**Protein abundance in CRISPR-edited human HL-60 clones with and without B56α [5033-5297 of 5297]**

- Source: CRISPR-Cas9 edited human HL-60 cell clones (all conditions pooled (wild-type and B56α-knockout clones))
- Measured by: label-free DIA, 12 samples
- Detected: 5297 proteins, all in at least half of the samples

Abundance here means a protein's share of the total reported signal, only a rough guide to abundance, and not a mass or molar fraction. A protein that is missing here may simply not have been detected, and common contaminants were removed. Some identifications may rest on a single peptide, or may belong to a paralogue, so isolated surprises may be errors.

| gene name | protein | share (ppm) | found in |
| --- | --- | --- | --- |
| ISOC2 | Isochorismatase domain-containing protein 2 | 0.66 | 7/12 |
| H3C1 | Histone H3.1 | 0.66 | 7/12 |
| C6orf120 | UPF0669 protein C6orf120 | 0.66 | 7/12 |
| GUK1 | Guanylate kinase | 0.66 | 12/12 |
| FBXO5 | F-box only protein 5 | 0.66 | 12/12 |
| SLC3A2 | Amino acid transporter heavy chain SLC3A2 | 0.65 | 12/12 |
| MTARC2 | Mitochondrial amidoxime reducing component 2 | 0.65 | 12/12 |
| ITSN2 | Intersectin-2 | 0.65 | 12/12 |
| MTMR8 | Phosphatidylinositol-3,5-bisphosphate 3-phosphatase MTMR8 | 0.64 | 12/12 |
| C19orf47 | Uncharacterized protein C19orf47 | 0.64 | 12/12 |
| RNF41 | E3 ubiquitin-protein ligase NRDP1 | 0.64 | 8/12 |
| RLIM | E3 ubiquitin-protein ligase RLIM | 0.63 | 12/12 |
| IDI1 | Isopentenyl-diphosphate Delta-isomerase 1 | 0.63 | 11/12 |
| MTFR2 | Mitochondrial fission regulator 2 | 0.63 | 12/12 |
| TSPAN31 | Tetraspanin-31 | 0.63 | 12/12 |
| ME1 | NADP-dependent malic enzyme | 0.63 | 11/12 |
| HELB | DNA helicase B | 0.62 | 12/12 |
| VKORC1L1 | Vitamin K epoxide reductase complex subunit 1-like protein 1 | 0.62 | 12/12 |
| R3HDM1 | R3H domain-containing protein 1 | 0.61 | 12/12 |
| CREB5 | Cyclic AMP-responsive element-binding protein 5 | 0.61 | 12/12 |
| TBC1D22A | TBC1 domain family member 22A | 0.61 | 9/12 |
| USP7 | Ubiquitin carboxyl-terminal hydrolase 7 | 0.61 | 12/12 |
| VAV2 | Guanine nucleotide exchange factor VAV2 | 0.6 | 10/12 |
| TASOR | Protein TASOR | 0.6 | 11/12 |
| GNA15 | Guanine nucleotide-binding protein subunit alpha-15 | 0.6 | 11/12 |
| NACA2 | Nascent polypeptide-associated complex subunit alpha-2 | 0.6 | 10/12 |
| ARHGEF11 | Rho guanine nucleotide exchange factor 11 | 0.59 | 12/12 |
| ZNF195 | Zinc finger protein 195 | 0.59 | 12/12 |
| IFNGR1 | Interferon gamma receptor 1 | 0.59 | 7/12 |
| CREBBP | CREB-binding protein | 0.59 | 11/12 |
| SMYD2 | N-lysine methyltransferase SMYD2 | 0.59 | 12/12 |
| SLC29A3 | Equilibrative nucleoside transporter 3 | 0.59 | 12/12 |
| SPHK2 | Sphingosine kinase 2 | 0.57 | 12/12 |
| TDRD12 | Putative ATP-dependent RNA helicase TDRD12 | 0.57 | 12/12 |
| XPC | DNA repair protein complementing XP-C cells | 0.57 | 10/12 |
| MUC5AC | Mucin-5AC | 0.56 | 9/12 |
| EDF1 | Endothelial differentiation-related factor 1 | 0.56 | 11/12 |
| FAM107B | Protein FAM107B | 0.56 | 10/12 |
| RPUSD4 | Pseudouridylate synthase RPUSD4, mitochondrial | 0.56 | 12/12 |
| HS2ST1 | Heparan sulfate 2-O-sulfotransferase 1 | 0.56 | 12/12 |
| MKRN3 | E3 ubiquitin-protein ligase makorin-3 | 0.56 | 10/12 |
| PASK | PAS domain-containing serine/threonine-protein kinase | 0.55 | 11/12 |
| TARS3 | Threonine--tRNA ligase 2, cytoplasmic | 0.55 | 12/12 |
| HACE1 | E3 ubiquitin-protein ligase HACE1 | 0.55 | 10/12 |
| SLC5A3 | Sodium/myo-inositol cotransporter | 0.54 | 12/12 |
| TMX2 | Thioredoxin-related transmembrane protein 2 | 0.54 | 10/12 |
| POT1 | Protection of telomeres protein 1 | 0.54 | 11/12 |
| SLC38A10 | Solute carrier family 38 member 10 | 0.54 | 12/12 |
| ACAD10 | Acyl-CoA dehydrogenase family member 10 | 0.53 | 12/12 |
| IFI16 | Gamma-interferon-inducible protein 16 | 0.52 | 12/12 |
| LRRC1 | Leucine-rich repeat-containing protein 1 | 0.52 | 12/12 |
| PPP1R12A | Protein phosphatase 1 regulatory subunit 12A | 0.52 | 12/12 |
| LCOR | Ligand-dependent corepressor | 0.52 | 12/12 |
| DDX54 | ATP-dependent RNA helicase DDX54 | 0.52 | 11/12 |
| KATNAL1 | Katanin p60 ATPase-containing subunit A-like 1 | 0.52 | 12/12 |
| CHD3 | Chromodomain-helicase-DNA-binding protein 3 | 0.51 | 10/12 |
| MT1F | Metallothionein-1F | 0.51 | 12/12 |
| MRNIP | MRN complex-interacting protein | 0.5 | 6/12 |
| CCDC117 | Coiled-coil domain-containing protein 117 | 0.5 | 12/12 |
| STARD4 | StAR-related lipid transfer protein 4 | 0.5 | 9/12 |
| HMGA2 | High mobility group protein HMGI-C | 0.5 | 11/12 |
| TRIM5 | Tripartite motif-containing protein 5 | 0.5 | 10/12 |
| KIF1C/KIF1B/KIF1A | Kinesin-like protein KIF1C | 0.49 | 10/12 |
| IFIH1 | Interferon-induced helicase C domain-containing protein 1 | 0.49 | 8/12 |
| DPYD | Dihydropyrimidine dehydrogenase [NADP(+)] | 0.49 | 12/12 |
| PYURF | Protein preY, mitochondrial | 0.49 | 8/12 |
| SERPINB6 | Serpin B6 | 0.49 | 11/12 |
| FAM193B | Protein FAM193B | 0.49 | 12/12 |
| TJP2 | Tight junction protein 2 | 0.48 | 11/12 |
| RBBP8 | DNA endonuclease RBBP8 | 0.48 | 12/12 |
| RCC1 | Regulator of chromosome condensation | 0.48 | 10/12 |
| RAD51B | DNA repair protein RAD51 homolog 2 | 0.48 | 12/12 |
| LLGL1 | Lethal(2) giant larvae protein homolog 1 | 0.48 | 8/12 |
| CNK3/IPCEF1/CNKSR3 | CNK3/IPCEF1 fusion protein | 0.47 | 10/12 |
| RNF14 | E3 ubiquitin-protein ligase RNF14 | 0.47 | 12/12 |
| URI1 | Unconventional prefoldin RPB5 interactor 1 | 0.47 | 11/12 |
| RNF168 | E3 ubiquitin-protein ligase RNF168 | 0.47 | 12/12 |
| ETFDH | Electron transfer flavoprotein-ubiquinone oxidoreductase, mitochondrial | 0.47 | 8/12 |
| DAZAP2 | DAZ-associated protein 2 | 0.47 | 9/12 |
| MFNG | Beta-1,3-N-acetylglucosaminyltransferase manic fringe | 0.46 | 12/12 |
| ARAP3 | Arf-GAP with Rho-GAP domain, ANK repeat and PH domain-containing protein 3 | 0.45 | 6/12 |
| SEMA4A | Semaphorin-4A | 0.45 | 12/12 |
| RALGAPA2 | Ral GTPase-activating protein subunit alpha-2 | 0.45 | 12/12 |
| MSRB3 | Methionine-R-sulfoxide reductase B3 | 0.45 | 12/12 |
| MZT2B | Mitotic-spindle organizing protein 2B | 0.44 | 10/12 |
| RBCK1 | RanBP-type and C3HC4-type zinc finger-containing protein 1 | 0.44 | 6/12 |
| TLE5 | TLE family member 5 | 0.44 | 9/12 |
| C5orf24 | UPF0461 protein C5orf24 | 0.43 | 12/12 |
| CCDC90B | Coiled-coil domain-containing protein 90B, mitochondrial | 0.43 | 12/12 |
| C1orf52 | UPF0690 protein C1orf52 | 0.43 | 11/12 |
| HERPUD1 | Homocysteine-responsive endoplasmic reticulum-resident ubiquitin-like domain member 1 protein | 0.42 | 12/12 |
| STK33 | Serine/threonine-protein kinase 33 | 0.42 | 12/12 |
| BACH1 | Transcription regulator protein BACH1 | 0.42 | 11/12 |
| KCTD5 | BTB/POZ domain-containing protein KCTD5 | 0.41 | 11/12 |
| SNX17 | Sorting nexin-17 | 0.41 | 12/12 |
| PPRC1 | Peroxisome proliferator-activated receptor gamma coactivator-related protein 1 | 0.41 | 12/12 |
| IGF2BP2 | Insulin-like growth factor 2 mRNA-binding protein 2 | 0.41 | 12/12 |
| TRAPPC14 | Trafficking protein particle complex subunit 14 | 0.41 | 6/12 |
| CARD14 | Caspase recruitment domain-containing protein 14 | 0.4 | 12/12 |
| NAAA | N-acylethanolamine-hydrolyzing acid amidase | 0.39 | 12/12 |
| HEATR5A | HEAT repeat-containing protein 5A | 0.39 | 12/12 |
| PHF2 | Lysine-specific demethylase PHF2 | 0.39 | 11/12 |
| DDHD2 | Triacylglycerol hydrolase DDHD2 | 0.39 | 11/12 |
| H3-3A | Histone H3.3 | 0.39 | 7/12 |
| WDR20 | WD repeat-containing protein 20 | 0.39 | 10/12 |
| MGRN1/RNF157 | E3 ubiquitin-protein ligase MGRN1 | 0.39 | 8/12 |
| UBE2J1 | Ubiquitin-conjugating enzyme E2 J1 | 0.39 | 11/12 |
| PPP1R12C | Protein phosphatase 1 regulatory subunit 12C | 0.38 | 6/12 |
| FYCO1 | FYVE and coiled-coil domain-containing protein 1 | 0.38 | 12/12 |
| GSTCD | Glutathione S-transferase C-terminal domain-containing protein | 0.37 | 12/12 |
| F8A1 | 40-kDa huntingtin-associated protein | 0.37 | 9/12 |
| KIF21A | Kinesin-like protein KIF21A | 0.37 | 10/12 |
| ARMC10 | Armadillo repeat-containing protein 10 | 0.37 | 8/12 |
| FYN | Tyrosine-protein kinase Fyn | 0.36 | 12/12 |
| H2BC12L | Histone H2B type F-S | 0.36 | 11/12 |
| NFATC3 | Nuclear factor of activated T-cells, cytoplasmic 3 | 0.36 | 12/12 |
| TOB2 | Protein Tob2 | 0.36 | 12/12 |
| TRADD | Tumor necrosis factor receptor type 1-associated DEATH domain protein | 0.36 | 8/12 |
| STX5 | Syntaxin-5 | 0.35 | 8/12 |
| TANC2 | Protein TANC2 | 0.35 | 11/12 |
| DOLPP1 | Dolichyldiphosphatase 1 | 0.35 | 11/12 |
| SLC35A2 | UDP-galactose translocator | 0.34 | 11/12 |
| SNRPB | Small nuclear ribonucleoprotein-associated proteins B and B' | 0.34 | 7/12 |
| UBAP2L | Ubiquitin-associated protein 2-like | 0.34 | 12/12 |
| SVIL | Supervillin | 0.34 | 12/12 |
| CRTC2 | CREB-regulated transcription coactivator 2 | 0.34 | 10/12 |
| TRDMT1 | tRNA (cytosine(38)-C(5))-methyltransferase | 0.34 | 11/12 |
| SRRM3 | Serine/arginine repetitive matrix protein 3 | 0.34 | 8/12 |
| INSR | Insulin receptor | 0.34 | 12/12 |
| MAEA | E3 ubiquitin-protein transferase MAEA | 0.34 | 11/12 |
| WDR41 | WD repeat-containing protein 41 | 0.34 | 10/12 |
| ITPR3 | Inositol 1,4,5-trisphosphate-gated calcium channel ITPR3 | 0.34 | 11/12 |
| RAB6A | Ras-related protein Rab-6A | 0.33 | 10/12 |
| COQ6 | Ubiquinone biosynthesis monooxygenase COQ6, mitochondrial | 0.33 | 10/12 |
| CLIP2 | CAP-Gly domain-containing linker protein 2 | 0.33 | 11/12 |
| KCNH3 | Voltage-gated inwardly rectifying potassium channel KCNH3 | 0.32 | 6/12 |
| MAP7D1 | MAP7 domain-containing protein 1 | 0.32 | 10/12 |
| BORA | Protein aurora borealis | 0.32 | 12/12 |
| PHLDB2 | Pleckstrin homology-like domain family B member 2 | 0.31 | 12/12 |
| RECQL5 | ATP-dependent DNA helicase Q5 | 0.31 | 12/12 |
| TTC21B | Tetratricopeptide repeat protein 21B | 0.31 | 12/12 |
| C6orf136 | Uncharacterized protein C6orf136 | 0.31 | 12/12 |
| OSBP2 | Oxysterol-binding protein 2 | 0.31 | 11/12 |
| MSL3 | MSL complex subunit 3 | 0.31 | 11/12 |
| SAR1A | Small COPII coat GTPase SAR1A | 0.31 | 10/12 |
| GZF1 | GDNF-inducible zinc finger protein 1 | 0.3 | 10/12 |
| CD69 | Early activation antigen CD69 | 0.3 | 7/12 |
| BEX2/BEX1 | Protein BEX2 | 0.3 | 9/12 |
| MED7 | Mediator of RNA polymerase II transcription subunit 7 | 0.3 | 11/12 |
| PFKFB2 | 6-phosphofructo-2-kinase/fructose-2,6-bisphosphatase 2 | 0.3 | 11/12 |
| CLYBL | Citramalyl-CoA lyase, mitochondrial | 0.29 | 12/12 |
| EHBP1 | EH domain-binding protein 1 | 0.29 | 11/12 |
| KLC1 | Kinesin light chain 1 | 0.29 | 12/12 |
| ZDHHC20 | Palmitoyltransferase ZDHHC20 | 0.29 | 12/12 |
| RAI14 | Ankycorbin | 0.29 | 12/12 |
| RELCH | RAB11-binding protein RELCH | 0.29 | 6/12 |
| ABI2 | Abl interactor 2 | 0.29 | 10/12 |
| TRAPPC8 | Trafficking protein particle complex subunit 8 | 0.28 | 7/12 |
| PIGQ | Phosphatidylinositol N-acetylglucosaminyltransferase subunit Q | 0.28 | 10/12 |
| DGCR6/DGCR6L | Protein DGCR6 | 0.28 | 12/12 |
| ATG101 | Autophagy-related protein 101 | 0.28 | 6/12 |
| ANKRD12 | Ankyrin repeat domain-containing protein 12 | 0.27 | 9/12 |
| TYMS | Thymidylate synthase | 0.27 | 11/12 |
| DPH7 | Diphthine methyltransferase | 0.27 | 12/12 |
| NARF | Nuclear prelamin A recognition factor | 0.26 | 10/12 |
| UNC80 | Protein unc-80 homolog | 0.26 | 11/12 |
| RNF34 | E3 ubiquitin-protein ligase RNF34 | 0.26 | 9/12 |
| ANKRD11 | Ankyrin repeat domain-containing protein 11 | 0.26 | 11/12 |
| SLK | STE20-like serine/threonine-protein kinase | 0.26 | 10/12 |
| ZNF609 | Zinc finger protein 609 | 0.25 | 11/12 |
| RGS10 | Regulator of G-protein signaling 10 | 0.25 | 12/12 |
| PHF12 | PHD finger protein 12 | 0.25 | 11/12 |
| OXR1 | Oxidation resistance protein 1 | 0.25 | 11/12 |
| VPS41 | Vacuolar protein sorting-associated protein 41 homolog | 0.25 | 9/12 |
| ZBED4 | Zinc finger BED domain-containing protein 4 | 0.24 | 9/12 |
| PTER | N-acetyltaurine hydrolase | 0.24 | 7/12 |
| MTA1 | Metastasis-associated protein MTA1 | 0.23 | 12/12 |
| HPCAL4 | Hippocalcin-like protein 4 | 0.23 | 6/12 |
| GATA1 | Erythroid transcription factor | 0.23 | 6/12 |
| SP140L | Nuclear body protein SP140-like protein | 0.23 | 11/12 |
| BTBD9 | BTB/POZ domain-containing protein 9 | 0.23 | 9/12 |
| WASH6P | WAS protein family homolog 6 | 0.23 | 11/12 |
| RIT1 | GTP-binding protein Rit1 | 0.23 | 12/12 |
| C18orf21 | UPF0711 protein C18orf21 | 0.23 | 11/12 |
| UEVLD | Ubiquitin-conjugating enzyme E2 variant 3 | 0.23 | 11/12 |
| KIF3B/KIF3A | Kinesin-like protein KIF3B | 0.23 | 12/12 |
| KLHL7 | Kelch-like protein 7 | 0.22 | 8/12 |
| WDR37 | WD repeat-containing protein 37 | 0.22 | 11/12 |
| JADE2 | E3 ubiquitin-protein ligase Jade-2 | 0.22 | 11/12 |
| DXO | Decapping and exoribonuclease protein | 0.22 | 12/12 |
| KSR1 | Kinase suppressor of Ras 1 | 0.21 | 11/12 |
| NR2C2 | Nuclear receptor subfamily 2 group C member 2 | 0.21 | 12/12 |
| MEAK7 | MTOR-associated protein MEAK7 | 0.21 | 12/12 |
| SCFD2 | Sec1 family domain-containing protein 2 | 0.21 | 11/12 |
| MAFK | Transcription factor MafK | 0.21 | 9/12 |
| PAGR1 | PAXIP1-associated glutamate-rich protein 1 | 0.21 | 12/12 |
| MROH1 | Maestro heat-like repeat-containing protein family member 1 | 0.19 | 7/12 |
| PAK4 | Serine/threonine-protein kinase PAK 4 | 0.19 | 11/12 |
| ELAVL4 | ELAV-like protein 4 | 0.19 | 7/12 |
| TRIP12 | E3 ubiquitin-protein ligase TRIP12 | 0.18 | 6/12 |
| CEP350 | Centrosome-associated protein 350 | 0.18 | 10/12 |
| FEM1B | Protein fem-1 homolog B | 0.18 | 10/12 |
| TNRC6A | Trinucleotide repeat-containing gene 6A protein | 0.17 | 12/12 |
| GTF3A | Transcription factor IIIA | 0.17 | 12/12 |
| JADE1 | Protein Jade-1 | 0.17 | 11/12 |
| ING1 | Inhibitor of growth protein 1 | 0.17 | 9/12 |
| ZBTB17 | Zinc finger and BTB domain-containing protein 17 | 0.17 | 12/12 |
| NSL1 | Kinetochore-associated protein NSL1 homolog | 0.17 | 10/12 |
| TOP3A | DNA topoisomerase 3-alpha | 0.17 | 10/12 |
| SFR1 | Swi5-dependent recombination DNA repair protein 1 homolog | 0.17 | 11/12 |
| DDX59 | Probable ATP-dependent RNA helicase DDX59 | 0.16 | 11/12 |
| PODXL2 | Podocalyxin-like protein 2 | 0.15 | 10/12 |
| MTMR4 | Phosphatidylinositol-3,5-bisphosphate 3-phosphatase MTMR4 | 0.15 | 6/12 |
| IBTK | Inhibitor of Bruton tyrosine kinase | 0.15 | 12/12 |
| UBE2E1 | Ubiquitin-conjugating enzyme E2 E1 | 0.15 | 12/12 |
| AURKB | Aurora kinase B | 0.15 | 9/12 |
| HACD2 | Very-long-chain (3R)-3-hydroxyacyl-CoA dehydratase 2 | 0.14 | 8/12 |
| HPS5 | BLOC-2 complex member HPS5 | 0.14 | 8/12 |
| PHRF1 | PHD and RING finger domain-containing protein 1 | 0.14 | 12/12 |
| ABHD14A | Protein ABHD14A | 0.14 | 9/12 |
| MICOS10 | MICOS complex subunit MIC10 | 0.13 | 6/12 |
| PBRM1 | Protein polybromo-1 | 0.13 | 10/12 |
| TSR3 | 18S rRNA aminocarboxypropyltransferase | 0.13 | 12/12 |
| BAZ1B | Tyrosine-protein kinase BAZ1B | 0.13 | 6/12 |
| UQCC6 | Ubiquinol-cytochrome c reductase complex assembly factor 6 | 0.12 | 12/12 |
| DEPTOR | DEP domain-containing mTOR-interacting protein | 0.12 | 10/12 |
| DDX60 | Probable ATP-dependent RNA helicase DDX60 | 0.12 | 7/12 |
| SLC35B1 | Solute carrier family 35 member B1 | 0.11 | 6/12 |
| NEB | Nebulin | 0.11 | 11/12 |
| KDM4C | Lysine-specific demethylase 4C | 0.1 | 11/12 |
| SLC39A2 | Zinc transporter ZIP2 | 0.1 | 6/12 |
| TYMP | Thymidine phosphorylase | 0.1 | 10/12 |
| BRIP1 | Fanconi anemia group J protein | 0.1 | 12/12 |
| TBC1D7 | TBC1 domain family member 7 | 0.099 | 7/12 |
| EP400 | E1A-binding protein p400 | 0.092 | 10/12 |
| ZEB1 | Zinc finger E-box-binding homeobox 1 | 0.091 | 12/12 |
| KCTD10 | BTB/POZ domain-containing adapter for CUL3-mediated RhoA degradation protein 3 | 0.091 | 11/12 |
| SLC39A11 | Zinc transporter ZIP11 | 0.09 | 9/12 |
| P2RX4 | P2X purinoceptor 4 | 0.088 | 8/12 |
| SNAPC4 | snRNA-activating protein complex subunit 4 | 0.084 | 11/12 |
| USP30 | Ubiquitin carboxyl-terminal hydrolase 30 | 0.082 | 6/12 |
| PIP5K1C | Phosphatidylinositol 4-phosphate 5-kinase type-1 gamma | 0.082 | 8/12 |
| ZNF131 | Zinc finger protein 131 | 0.079 | 10/12 |
| ATG12 | Ubiquitin-like protein ATG12 | 0.079 | 10/12 |
| CEP120 | Centrosomal protein of 120 kDa | 0.077 | 9/12 |
| RPRD1A | Regulation of nuclear pre-mRNA domain-containing protein 1A | 0.077 | 7/12 |
| KLC4 | Kinesin light chain 4 | 0.077 | 8/12 |
| LIMA1 | LIM domain and actin-binding protein 1 | 0.07 | 8/12 |
| MYNN | Myoneurin | 0.068 | 10/12 |
| MIER3 | Mesoderm induction early response protein 3 | 0.067 | 11/12 |
| MMTAG2 | Multiple myeloma tumor-associated protein 2 | 0.064 | 11/12 |
| ST7 | Suppressor of tumorigenicity 7 protein | 0.054 | 10/12 |
| MARK3 | MAP/microtubule affinity-regulating kinase 3 | 0.052 | 11/12 |
| TTPAL | Alpha-tocopherol transfer protein-like | 0.048 | 8/12 |
| STARD7 | StAR-related lipid transfer protein 7, mitochondrial | 0.038 | 11/12 |
| JAG1 | Protein jagged-1 | 0.033 | 9/12 |
| YTHDC1 | YTH domain-containing protein 1 | 0.032 | 6/12 |
| ZNF48 | Zinc finger protein 48 | 0.028 | 10/12 |
| DGKZ | Diacylglycerol kinase zeta | 0.024 | 6/12 |
| FBXW2 | F-box/WD repeat-containing protein 2 | 0.021 | 9/12 |
| RRAGC | Ras-related GTP-binding protein C | 0.013 | 8/12 |
| NR1H2/NR1H3 | Oxysterols receptor LXR-beta | 0.0099 | 8/12 |
| TEPSIN | AP-4 complex accessory subunit Tepsin | 0.0081 | 6/12 |
| DCTN5 | Dynactin subunit 5 | 0.00015 | 12/12 |
| GAPVD1 | GTPase-activating protein and VPS9 domain-containing protein 1 | 0.000041 | 6/12 |